## Mus musculus Protein BCAP (Odf2l)

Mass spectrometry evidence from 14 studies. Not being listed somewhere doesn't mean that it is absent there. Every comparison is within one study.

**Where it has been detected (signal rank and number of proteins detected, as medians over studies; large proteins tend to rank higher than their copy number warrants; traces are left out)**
* pelvis: no. 1400 of 6100 (1 study)
* forearm bone: no. 1500 of 6400 (1 study)
* femur: no. 1500 of 6200 (1 study)
* AML12 cells: no. 1300 of 3700 (1 study)
* calvaria: no. 1500 of 4600 (1 study)
* primary myoblasts: no. 1400 of 4100 (1 study)
* spermatocytes: no. 3300 of 7000 (1 study)
* CD4+ T cells: no. 3400 of 6700 (2 studies, 3100 to 3700)
* cortical GFP-negative cells: no. 2900 of 4700 (1 study)
* LM3 cells: no. 3400 of 5800 (1 study)
* embryonic stem cells: no. 3500 of 5700 (3 studies, 630 to 4700)
* spermatogonia: no. 4300 of 7300 (1 study)

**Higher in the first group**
* anti-CD40 (40 h) vs naive [B cells purified from lymph nodes of adult C57BL/6 mice]: 5.3× (n=3)
* anti-CD40 + IL-4 (40 h) vs naive [B cells purified from lymph nodes of adult C57BL/6 mice]: 4× (n=3)
* anti-IgM (40 h) vs naive [B cells purified from lymph nodes of adult C57BL/6 mice]: 3.5× (n=3)
* anti-IgM + anti-CD40 (40 h) vs naive [B cells purified from lymph nodes of adult C57BL/6 mice]: 3.2× (n=3); this study has 2 more such comparisons

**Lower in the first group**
* catalytic-mutant LSD1 (A540E/K662A) rescue vs Lsd1 knockout [mouse CCE embryonic stem cells]: 1.8× (n=4)
* Ctu1 knockout vs control, both with 50 nM rapamycin [mouse EPP2 pancreatic cancer cells with doxycycline-induced Cas9]: 2.3× (n=5)
* 50 nM rapamycin (40 h) vs DMSO in Ctu1 knockout cells [mouse EPP2 pancreatic cancer cells with doxycycline-induced Cas9]: 3× (n=5)
* ethanol vs untreated, in Bbs4 knockout cells [mouse kidney medullary (KM) cells]: quantified only in Bbs4 KO untreated (n=3)
* ERK inhibitor (24 h) vs DMSO [primary myoblasts isolated from mouse gastrocnemius muscle and expanded in culture]: 2.4× (n=3)